## Lipids in serum of adult male C57BL/6J mice from a maternal-obesity control group

Serum was collected from adult male C57BL/6J mice whose mothers ate control diet during gestation and lactation and who ate control diet themselves after weaning. Lipids were profiled by untargeted reversed-phase liquid chromatography–mass spectrometry in positive ion mode. This group serves as the reference in a study of maternal high-fat diet and offspring fatty liver.

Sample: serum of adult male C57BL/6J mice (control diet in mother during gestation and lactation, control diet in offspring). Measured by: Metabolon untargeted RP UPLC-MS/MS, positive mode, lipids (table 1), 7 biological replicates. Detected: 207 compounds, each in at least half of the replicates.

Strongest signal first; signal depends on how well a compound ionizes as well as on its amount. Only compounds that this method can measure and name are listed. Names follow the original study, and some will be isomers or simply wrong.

* PC 16:0/18:2
* PC 18:0/18:2 (tentative)
* LPC 16:0
* PC 16:0/18:1
* PC 16:0/20:4
* PC 18:0/20:4
* PC 16:0/22:6
* LPC 18:2
* PC 18:0/18:1
* LPC 18:0
* PC 16:0/20:3 (tentative)
* LPC 18:1
* PC 18:0/20:3 (tentative)
* LPC 20:4 (tentative)
* SM 42:2;O2 (tentative)
* PC 18:0/22:6
* SM 34:1;O2
* PC 18:2/18:2
* LPC 22:6 (tentative)
* PI 18:0/20:4
* SM 18:1;O2/22:0 (tentative)
* PC 18:1/18:2 (tentative)
* PC 16:1/18:2 (tentative)
* PC 18:2/20:4 (tentative)
* SM 42:3;O2 (tentative)
* SM 18:1;O2/24:0
* PC 38:2 (tentative)
* Cholesterol
* PC 16:0/16:0
* SM 40:2;O2 (tentative)
* PC 18:1/22:6 (tentative)
* PC 16:0/16:1 (tentative)
* PC 16:0/18:0
* PC 16:0/18:3 (tentative)
* alpha-Tocopherol
* SM 34:2;O2 (tentative)
* LPC 16:1 (tentative)
* PC 16:0/20:5 (tentative)
* SM 18:1;O2/23:0 (tentative)
* PI 16:0/20:4 (tentative)
* PE 18:0/20:4
* PE P-18:0/20:4 (tentative)
* SM 41:2;O2 (tentative)
* PE 18:0/18:2 (tentative)
* PC 17:0/18:1 (tentative)
* LPE 20:4 (tentative)
* Palmitoleamide (tentative)
* LPE 18:2 (tentative)
* SM 33:1;O2 (tentative)
* SM 38:1;O2 (tentative)
* CAR 18:1
* LPE 18:0
* PI 18:0/18:2
* PI 18:1/20:4 (tentative)
* PC O-16:0/18:2 (tentative)
* HexCer 18:1;O2/16:0
* PC O-16:0/16:0 (tentative)
* CAR 16:0
* PC 15:0/18:2 (tentative)
* LPC 18:3 (tentative)
* SM 18:0;O2/16:0 (tentative)
* SM 18:1;O2/18:0
* PE P-16:0/20:4 (tentative)
* PE 16:0/20:4 (tentative)
* LPE 16:0
* PC P-16:0/20:4 (tentative)
* LPC 20:0
* PC 18:2/18:3 (tentative)
* PE 16:0/22:6 (tentative)
* PC 18:0/18:0
* SM 32:1;O2 (tentative)
* PC P-16:0/18:2 (tentative)
* PE P-18:0/18:2 (tentative)
* LPE 18:1
* SM 39:1;O2 (tentative)
* LPC 19:0
* LPC 20:1 (tentative)
* LPC O-16:0
* PI 16:0/18:2
* SM 36:2;O2
* PE 18:1/20:4 (tentative)
* LPC 14:0
* LPC 20:2 (tentative)
* Retinol
* Heme
* Sphingosine 1-phosphate
* CAR 16:1 (tentative)
* LPC 24:0
* Bilirubin
* PC 14:0/16:0
* Cer 18:1;O2/16:0
* PC 14:0/20:4 (tentative)
* LPC 15:0 (tentative)
* Biliverdin
* CAR 14:0
* HexCer 38:1;O2 (tentative)
* CAR 18:2 (tentative)
* SM 40:3;O2 (tentative)
* PC P-16:0/16:0 (tentative)
* HexCer 42:3;O2 (tentative)
* PC P-16:0/18:1 (tentative)
* CAR 18:0
* PE 16:0/18:2
* LPC 22:0
* CAR 14:1 (tentative)
* SM 35:1;O2
* PC 15:0/20:4 (tentative)
* PE 18:0/18:1
* SM 18:2;O2/24:2 (tentative)
* PC 15:0/22:6 (tentative)
* SM 18:1;O2/16:0;O (tentative)
* PE 16:0/18:1
* PI 16:0/18:1 (tentative)
* PC 16:1/18:3 (tentative)
* Cer 42:3;O2 (tentative)
* PE P-18:0/18:1
* SM 38:2;O2 (tentative)
* PE 18:1/18:2 (tentative)
* PE 18:0/22:6 (tentative)
* PE P-16:0/18:1 (tentative)
* LPC 22:4 (tentative)
* PC O-16:0/18:0 (tentative)
* SM 39:2;O2 (tentative)
* PE 18:1/22:6 (tentative)
* Heptadecenamide (tentative)
* CAR 20:4
* HexCer 18:1;O2/18:0
* SM 18:2;O2/18:1 (tentative)
* HexCer 18:2;O2/22:0 (tentative)
* LPE P-16:0 (tentative)
* SM 18:2;O2/23:1 (tentative)
* LPC P-16:0 (tentative)
* PI 18:0/18:1 (tentative)
* Cer 40:2;O2 (tentative)
* LPC 24:1 (tentative)
* Sphinganine 1-phosphate
* SM 37:1;O2 (tentative)
* LPC O-18:0 (tentative)
* SM 18:0;O2/22:0 (tentative)
* HexCer 41:2;O2 (tentative)
* LPC 22:1 (tentative)
* DG 18:1_18:2
* LPC 19:1 (tentative)
* PE P-16:0/18:2 (tentative)
* DG 18:2_20:4 (tentative)
* LPE P-18:0 (tentative)
* Nonadecenamide (tentative)
* DG 18:1_20:4 (tentative)
* Sphingosine
* CAR 20:1 (tentative)
* CAR 12:0
* SM 43:1;O2 (tentative)
* Palmitoylcholine
* CAR 18:3 (tentative)
* SM 36:0;O2 (tentative)
* PE 18:2/20:4 (tentative)
* LPE P-18:1 (tentative)
* Sphingadienine
* LacCer 18:1;O2/16:0
* CAR 18:1;OH
* Stearoyl ethanolamide
* DG 18:2_18:2 (tentative)
* Campesterol
* Cer 18:0;O2/16:0
* Cer 18:1;O2/18:0 (tentative)
* Linoleoylcholine (tentative)
* 2-Aminooctanoic acid
* Cer 18:0;O3/16:0
* LPC 23:0 (tentative)
* LPC 0:0/14:0 (tentative)
* CAR 10:1
* SM 32:2;O2 (tentative)
* cis-3,4-Methyleneheptanoylcarnitine
* Arachidonoylcholine
* Sphinganine
* CAR 12:1
* Cholest-4-en-3-one
* LPE 20:1 (tentative)
* PC P-16:0/16:1 (tentative)
* LPC 24:6 (tentative)
* CAR 20:3 (tentative)
* CAR 18:1;DC (tentative)
* PE-Cer 18:1;O2/16:0
* CAR 16:0;OH
* CAR 20:2 (tentative)
* Stearoylcholine (tentative)
* Bilirubin (tentative)
* DG 18:2_22:6 (tentative)
* Oleoylcholine
* PE 16:0/16:0 (tentative)
* PE 18:2/18:2 (tentative)
* SM 38:0;O2 (tentative)
* CAR 24:0 (tentative)
* CAR 17:0 (tentative)
* CAR 8:0
* DG 18:0/20:4 (tentative)
* CAR 10:0
* Docosahexaenoylcholine
* CAR 15:0 (tentative)
* SM 31:1;O2 (tentative)
* CAR 18:0;DC (tentative)
* CAR 10:0;OH
* SM 33:2;O2 (tentative)
* SM 18:0;O2/14:0 (tentative)
* Retinal
* CAR 11:1
* SPB 16:1;O2 (tentative)

Phosphatidylcholines and lysophosphatidylcholines carrying palmitate, stearate, linoleate and arachidonate dominate, as expected for lipoprotein-rich serum. Sphingomyelins, cholesterol and alpha-tocopherol follow. Heme and bilirubin appear lower down.